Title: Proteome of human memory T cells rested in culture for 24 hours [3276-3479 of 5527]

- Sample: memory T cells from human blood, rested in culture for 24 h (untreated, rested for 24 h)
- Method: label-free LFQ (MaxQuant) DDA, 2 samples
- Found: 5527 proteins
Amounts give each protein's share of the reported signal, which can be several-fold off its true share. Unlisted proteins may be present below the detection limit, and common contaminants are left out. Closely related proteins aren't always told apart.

- SPOCK2 Testican-2 [Q92563] | 11 ppm
- NARS2 Asparaginyl-tRNA synthetase [Q96I59] | 11 ppm
- ZNF326 DBIRD complex subunit ZNF326 [Q5BKZ1] | 11 ppm
- RSRC2 Arginine/serine-rich coiled-coil protein 2 [Q7L4I2] | 11 ppm
- MED23 Mediator of RNA polymerase II transcription subunit 23 [Q9ULK4] | 11 ppm
- RTF2 Replication termination factor 2 [Q9BY42] | 11 ppm
- LY9 T-lymphocyte surface antigen Ly-9 [Q9HBG7] | 11 ppm
- RAB4B Ras-related protein Rab-4B [P61018] | 11 ppm
- WDR48 WD repeat-containing protein 48 [Q8TAF3] | 11 ppm
- TRIM4 E3 ubiquitin-protein ligase TRIM4 [Q9C037] | 11 ppm
- IKBKE Inhibitor of nuclear factor kappa-B kinase subunit epsilon [Q14164] | 11 ppm
- SETD3 Actin-histidine N-methyltransferase [Q86TU7] | 11 ppm
- VPS53 Vacuolar protein sorting-associated protein 53 homolog [Q5VIR6] | 11 ppm
- MARCKSL1 MARCKS-related protein [P49006] | 11 ppm
- NRM Nurim [Q8IXM6] | 11 ppm
- FBXO3 F-box only protein 3 [Q9UK99] | 11 ppm
- CASP2 Caspase-2 [P42575] | 11 ppm
- SDAD1 Protein SDA1 homolog [Q9NVU7] | 11 ppm
- UBE2F NEDD8-conjugating enzyme UBE2F [Q969M7] | 11 ppm
- RNGTT mRNA-capping enzyme [O60942] | 11 ppm
- DNAAF10 Dynein axonemal assembly factor 10 [Q96MX6] | 11 ppm
- DDX3Y ATP-dependent RNA helicase DDX3Y [O15523] | 11 ppm
- MRPS18B Small ribosomal subunit protein mS40 [Q9Y676] | 11 ppm
- EMC2 ER membrane protein complex subunit 2 [Q15006] | 11 ppm
- VPS25 Vacuolar protein-sorting-associated protein 25 [Q9BRG1] | 11 ppm
- ALG5 Dolichyl-phosphate beta-glucosyltransferase [Q9Y673] | 11 ppm
- SERPINA3 Alpha-1-antichymotrypsin [P01011] | 11 ppm, seen in 1 of 2
- ELMOD2 ELMO domain-containing protein 2 [Q8IZ81] | 11 ppm
- MRPS25 Small ribosomal subunit protein mS25 [P82663] | 11 ppm
- RNASEH2B Ribonuclease H2 subunit B [Q5TBB1] | 11 ppm
- CD55 Complement decay-accelerating factor [P08174] | 11 ppm
- MIEN1 Migration and invasion enhancer 1 [Q9BRT3] | 11 ppm
- DDX55 ATP-dependent RNA helicase DDX55 [Q8NHQ9] | 11 ppm
- PIK3C3 Phosphatidylinositol 3-kinase catalytic subunit type 3 [Q8NEB9] | 11 ppm
- ALDH3A2 Aldehyde dehydrogenase family 3 member A2 [P51648] | 11 ppm
- LIN7C Protein lin-7 homolog C [Q9NUP9] | 11 ppm
- POGLUT3 Protein O-glucosyltransferase 3 [Q7Z4H8] | 11 ppm
- TMEM11 Transmembrane protein 11, mitochondrial [P17152] | 11 ppm
- APAF1 Apoptotic protease-activating factor 1 [O14727] | 11 ppm
- UNG Uracil-DNA glycosylase [F5GYA2] | 11 ppm
- ADI1 Acireductone dioxygenase [Q9BV57] | 11 ppm
- NHSL2 NHS-like protein 2 [Q5HYW2] | 11 ppm
- APOC2 Apolipoprotein C-II [P02655] | 11 ppm
- PLEK Pleckstrin [P08567] | 11 ppm
- BSG Basigin [P35613] | 11 ppm
- PPIP5K2 Inositol hexakisphosphate and diphosphoinositol-pentakisphosphate kinase 2 [O43314] | 11 ppm
- TAF10 Transcription initiation factor TFIID subunit 10 [Q12962] | 11 ppm
- PPP1R12C Protein phosphatase 1 regulatory subunit 12C [Q9BZL4] | 11 ppm
- CTBS Di-N-acetylchitobiase [Q01459] | 11 ppm
- TRIM56 E3 ubiquitin-protein ligase TRIM56 [Q9BRZ2] | 11 ppm
- ALG2 Alpha-1,3/1,6-mannosyltransferase ALG2 [Q9H553] | 11 ppm
- NIBAN2 Protein Niban 2 [Q96TA1] | 11 ppm
- TCEAL3/TCEAL5/TCEAL6 Transcription elongation factor A protein-like 3 [Q969E4] | 11 ppm
- KYAT1 Kynurenine--oxoglutarate transaminase 1 [Q16773] | 11 ppm
- ATP6V1F V-type proton ATPase subunit F [Q16864] | 11 ppm
- BRD8 Bromodomain-containing protein 8 [Q9H0E9] | 11 ppm
- TBC1D17 TBC1 domain family member 17 [Q9HA65] | 11 ppm
- PHKG2 Phosphorylase b kinase gamma catalytic chain, liver/testis isoform [P15735] | 11 ppm
- PUM3 Pumilio homolog 3 [Q15397] | 11 ppm
- CHID1 Chitinase domain-containing protein 1 [Q9BWS9] | 11 ppm
- MRPL13 Large ribosomal subunit protein uL13m [Q9BYD1] | 11 ppm
- PRNP Major prion protein [P04156] | 11 ppm
- PHAX Phosphorylated adapter RNA export protein [Q9H814] | 11 ppm
- NDUFC1 NADH dehydrogenase [ubiquinone] 1 subunit C1, mitochondrial [O43677] | 11 ppm
- RAB11FIP1 Rab11 family-interacting protein 1 [Q6WKZ4] | 11 ppm
- ODF2 Outer dense fiber protein 2 [Q5BJF6] | 11 ppm
- RFC1 Replication factor C subunit 1 [P35251] | 11 ppm
- MOV10 Helicase MOV-10 [Q9HCE1] | 11 ppm
- ERGIC1 Endoplasmic reticulum-Golgi intermediate compartment protein 1 [Q969X5] | 11 ppm
- NDUFAF3 NADH dehydrogenase [ubiquinone] 1 alpha subcomplex assembly factor 3 [Q9BU61] | 11 ppm
- POLR2K DNA-directed RNA polymerases I, II, and III subunit RPABC4 [P53803] | 10 ppm
- CTSZ Cathepsin Z [Q9UBR2] | 10 ppm
- MRPL9 Large ribosomal subunit protein bL9m [Q9BYD2] | 10 ppm
- CNPY4 Protein canopy homolog 4 [Q8N129] | 10 ppm
- ANAPC7 Anaphase-promoting complex subunit 7 [Q9UJX3] | 10 ppm
- FMR1 Fragile X messenger ribonucleoprotein 1 [Q06787] | 10 ppm
- HABP2 Factor VII-activating protease [Q14520] | 10 ppm
- DIP2B Disco-interacting protein 2 homolog B [Q9P265] | 10 ppm, seen in 1 of 2
- POLR2L DNA-directed RNA polymerases I, II, and III subunit RPABC5 [P62875] | 10 ppm
- TAOK1 Serine/threonine-protein kinase TAO1 [Q7L7X3] | 10 ppm
- MPP1 55 kDa erythrocyte membrane protein [Q00013] | 10 ppm
- GTF2H2C General transcription factor IIH subunit 2-like protein [Q6P1K8] | 10 ppm
- INTS9 Integrator complex subunit 9 [Q9NV88] | 10 ppm
- STRN4 Striatin-4 [Q9NRL3] | 10 ppm
- MRPL39 Large ribosomal subunit protein mL39 [Q9NYK5] | 10 ppm
- POLDIP2 Polymerase delta-interacting protein 2 [Q9Y2S7] | 10 ppm
- NFKBIA NF-kappa-B inhibitor alpha [P25963] | 10 ppm
- PRAG1 Inactive tyrosine-protein kinase PRAG1 [Q86YV5] | 10 ppm
- RAB11A Ras-related protein Rab-11A [P62491] | 10 ppm
- AGO3 Protein argonaute-3 [Q9H9G7] | 10 ppm
- MRPL22 Large ribosomal subunit protein uL22m [Q9NWU5] | 10 ppm
- CABIN1 Calcineurin-binding protein cabin-1 [Q9Y6J0] | 10 ppm
- MCM3AP Germinal-center associated nuclear protein [O60318] | 10 ppm
- SRP19 Signal recognition particle 19 kDa protein [P09132] | 10 ppm
- NACC1 Nucleus accumbens-associated protein 1 [Q96RE7] | 10 ppm
- IMP3 U3 small nucleolar ribonucleoprotein protein IMP3 [Q9NV31] | 10 ppm
- MRPS23 Small ribosomal subunit protein mS23 [Q9Y3D9] | 10 ppm
- NPTN Neuroplastin [Q9Y639] | 10 ppm
- MIPEP Mitochondrial intermediate peptidase [Q99797] | 10 ppm
- SLC35A4 SLC35A4 upstream open reading frame protein [L0R6Q1] | 10 ppm
- PTDSS1 Phosphatidylserine synthase 1 [P48651] | 10 ppm
- SIRT2 NAD-dependent protein deacetylase sirtuin-2 [Q8IXJ6] | 10 ppm
- EIF2B2 Translation initiation factor eIF2B subunit beta [P49770] | 10 ppm
- OTUD4 OTU domain-containing protein 4 [Q01804] | 10 ppm
- MIA3 Transport and Golgi organization protein 1 homolog [Q5JRA6] | 10 ppm
- TRANK1 TPR and ankyrin repeat-containing protein 1 [O15050] | 10 ppm
- ZNF384 Zinc finger protein 384 [Q8TF68] | 10 ppm
- FAH Fumarylacetoacetase [P16930] | 10 ppm
- NFYA Nuclear transcription factor Y subunit alpha [P23511] | 10 ppm
- CLK1 Dual specificity protein kinase CLK1 [P49759] | 10 ppm
- HECTD1 E3 ubiquitin-protein ligase HECTD1 [Q9ULT8] | 10 ppm
- NOP16 Nucleolar protein 16 [Q9Y3C1] | 10 ppm
- BLOC1S3 Biogenesis of lysosome-related organelles complex 1 subunit 3 [Q6QNY0] | 10 ppm
- PEX3 Peroxisomal biogenesis factor 3 [P56589] | 10 ppm
- TMEM209 Transmembrane protein 209 [Q96SK2] | 10 ppm
- DTD1 D-aminoacyl-tRNA deacylase 1 [Q8TEA8] | 10 ppm
- RASA1 Ras GTPase-activating protein 1 [P20936] | 10 ppm
- MIDEAS Mitotic deacetylase-associated SANT domain protein [Q6PJG2] | 10 ppm
- LCMT1 Leucine carboxyl methyltransferase 1 [Q9UIC8] | 9.9 ppm
- NKRF NF-kappa-B-repressing factor [O15226] | 9.9 ppm
- SDHC Succinate dehydrogenase cytochrome b560 subunit, mitochondrial [Q99643] | 9.9 ppm
- ZNF592 Zinc finger protein 592 [Q92610] | 9.9 ppm
- TRAPPC8 Trafficking protein particle complex subunit 8 [Q9Y2L5] | 9.9 ppm
- AARSD1 Alanyl-tRNA editing protein Aarsd1 [Q9BTE6] | 9.8 ppm
- VPS33B Vacuolar protein sorting-associated protein 33B [Q9H267] | 9.8 ppm
- RHOH Rho-related GTP-binding protein RhoH [Q15669] | 9.8 ppm
- NFRKB Nuclear factor related to kappa-B-binding protein [Q6P4R8] | 9.8 ppm
- CKAP4 Cytoskeleton-associated protein 4 [Q07065] | 9.8 ppm
- ITGB7 Integrin beta-7 [P26010] | 9.7 ppm
- RPS6KA4 Ribosomal protein S6 kinase alpha-4 [O75676] | 9.7 ppm
- AKR1C3/AKR1C1 Aldo-keto reductase family 1 member C3 [P42330] | 9.7 ppm
- GIGYF2 GRB10-interacting GYF protein 2 [Q6Y7W6] | 9.7 ppm
- GGA3 ADP-ribosylation factor-binding protein GGA3 [Q9NZ52] | 9.7 ppm
- TARS2 Threonine--tRNA ligase, mitochondrial [Q9BW92] | 9.7 ppm
- STAT4 Signal transducer and activator of transcription 4 [Q14765] | 9.7 ppm
- RPL26L1 Ribosomal protein uL24-like [Q9UNX3] | 9.7 ppm
- TCF20 Transcription factor 20 [Q9UGU0] | 9.7 ppm
- TBC1D13 TBC1 domain family member 13 [Q9NVG8] | 9.7 ppm
- DCUN1D5 DCN1-like protein 5 [Q9BTE7] | 9.7 ppm
- MAK16 Protein MAK16 homolog [Q9BXY0] | 9.7 ppm
- AKT2 RAC-beta serine/threonine-protein kinase [P31751] | 9.6 ppm
- NGDN Neuroguidin [Q8NEJ9] | 9.6 ppm
- AGMAT Guanidino acid hydrolase, mitochondrial [Q9BSE5] | 9.6 ppm
- CWF19L2 CWF19-like protein 2 [Q2TBE0] | 9.6 ppm
- PPAN Suppressor of SWI4 1 homolog [Q9NQ55] | 9.6 ppm
- CCDC6 Coiled-coil domain-containing protein 6 [Q16204] | 9.6 ppm
- MYO1C Unconventional myosin-Ic [O00159] | 9.6 ppm
- POLR3D DNA-directed RNA polymerase III subunit RPC4 [P05423] | 9.6 ppm
- CMSS1 Protein CMSS1 [Q9BQ75] | 9.6 ppm
- INF2 Inverted formin-2 [Q27J81] | 9.6 ppm
- TSPYL1 Testis-specific Y-encoded-like protein 1 [Q9H0U9] | 9.6 ppm
- KRAS GTPase KRas [P01116] | 9.6 ppm
- HYPK Huntingtin-interacting protein K [Q9NX55] | 9.5 ppm
- USP25 Ubiquitin carboxyl-terminal hydrolase 25 [Q9UHP3] | 9.5 ppm
- ASF1A Histone chaperone ASF1A [Q9Y294] | 9.5 ppm
- SLC25A4 ADP/ATP translocase 1 [P12235] | 9.5 ppm
- SPART Spartin [Q8N0X7] | 9.5 ppm
- CETN2 Centrin-2 [P41208] | 9.5 ppm
- SMAP1 Stromal membrane-associated protein 1 [Q8IYB5] | 9.5 ppm
- COG3 Conserved oligomeric Golgi complex subunit 3 [Q96JB2] | 9.5 ppm
- SS18 Protein SSXT [Q15532] | 9.5 ppm
- POM121C Nuclear envelope pore membrane protein POM 121C [A8CG34] | 9.5 ppm
- MPHOSPH8 M-phase phosphoprotein 8 [Q99549] | 9.4 ppm
- MPLKIP M-phase-specific PLK1-interacting protein [Q8TAP9] | 9.4 ppm
- TXLNA Alpha-taxilin [P40222] | 9.4 ppm
- ZC3H6 Zinc finger CCCH domain-containing protein 6 [P61129] | 9.4 ppm
- CEP250 Centrosome-associated protein CEP250 [Q9BV73] | 9.4 ppm
- ARB2A Cotranscriptional regulator ARB2A [Q8WUF8] | 9.4 ppm
- NCK2 Cytoplasmic protein NCK2 [O43639] | 9.4 ppm
- STX7 Syntaxin-7 [O15400] | 9.4 ppm
- MRPL14 Large ribosomal subunit protein uL14m [Q6P1L8] | 9.4 ppm
- LYRM7 Complex III assembly factor LYRM7 [Q5U5X0] | 9.4 ppm
- ABCD3 ATP-binding cassette sub-family D member 3 [P28288] | 9.4 ppm
- BRD1 Bromodomain-containing protein 1 [O95696] | 9.4 ppm
- ARL8B ADP-ribosylation factor-like protein 8B [Q9NVJ2] | 9.4 ppm
- ICAM2 Intercellular adhesion molecule 2 [P13598] | 9.4 ppm
- TIMM10B Mitochondrial import inner membrane translocase subunit Tim10 B [Q9Y5J6] | 9.4 ppm
- MTMR6 Phosphatidylinositol-3,5-bisphosphate 3-phosphatase MTMR6 [Q9Y217] | 9.3 ppm
- NISCH Nischarin [Q9Y2I1] | 9.3 ppm
- UFSP2 Ufm1-specific protease 2 [Q9NUQ7] | 9.3 ppm
- RWDD1 RWD domain-containing protein 1 [Q9H446] | 9.3 ppm
- LRRC8C Volume-regulated anion channel subunit LRRC8C [Q8TDW0] | 9.3 ppm
- HS1BP3 HCLS1-binding protein 3 [Q53T59] | 9.3 ppm
- SCYL2 SCY1-like protein 2 [Q6P3W7] | 9.3 ppm
- RAB29 Ras-related protein Rab-7L1 [O14966] | 9.3 ppm
- XRCC4 DNA repair protein XRCC4 [Q13426] | 9.3 ppm
- NKAP NF-kappa-B-activating protein [Q8N5F7] | 9.3 ppm
- PURB Transcriptional regulator protein Pur-beta [Q96QR8] | 9.3 ppm
- PLEKHF2 Pleckstrin homology domain-containing family F member 2 [Q9H8W4] | 9.3 ppm
- SAMD9L Sterile alpha motif domain-containing protein 9-like [Q8IVG5] | 9.2 ppm
- PLG Plasminogen [P00747] | 9.2 ppm
- DNLZ DNL-type zinc finger protein [Q5SXM8] | 9.2 ppm
- NPEPL1 Probable aminopeptidase NPEPL1 [Q8NDH3] | 9.2 ppm
- BPGM Bisphosphoglycerate mutase [P07738] | 9.2 ppm
- RABGEF1 Rab5 GDP/GTP exchange factor [Q9UJ41] | 9.2 ppm
- SEC62 Translocation protein SEC62 [Q99442] | 9.2 ppm
- NAA16 N-alpha-acetyltransferase 16, NatA auxiliary subunit [Q6N069] | 9.2 ppm
- GTF3C2 General transcription factor 3C polypeptide 2 [Q8WUA4] | 9.2 ppm
- APOO MICOS complex subunit MIC26 [Q9BUR5] | 9.2 ppm
- METTL14 N(6)-adenosine-methyltransferase non-catalytic subunit METTL14 [Q9HCE5] | 9.2 ppm
- MYADM Myeloid-associated differentiation marker [Q96S97] | 9.2 ppm
- NCBP3 Nuclear cap-binding protein subunit 3 [Q53F19] | 9.2 ppm
- RANBP9 Ran-binding protein 9 [Q96S59] | 9.2 ppm
- OASL 2'-5'-oligoadenylate synthase-like protein [Q15646] | 9.1 ppm